**Q4KLZ4 (Uncharacterized protein C12orf60 homolog) in Rattus norvegicus**

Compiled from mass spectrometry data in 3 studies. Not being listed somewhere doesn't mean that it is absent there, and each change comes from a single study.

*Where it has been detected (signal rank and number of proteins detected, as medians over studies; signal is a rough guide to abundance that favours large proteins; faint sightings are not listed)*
testis [#1700 of 2900 (3 studies, 1200 to 2300)]

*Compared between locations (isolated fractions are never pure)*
testis vs liver, both fresh frozen — Rattus norvegicus — quantified only in testis frozen (n=4)
testis vs kidney — Rattus norvegicus — quantified only in testis (n=4)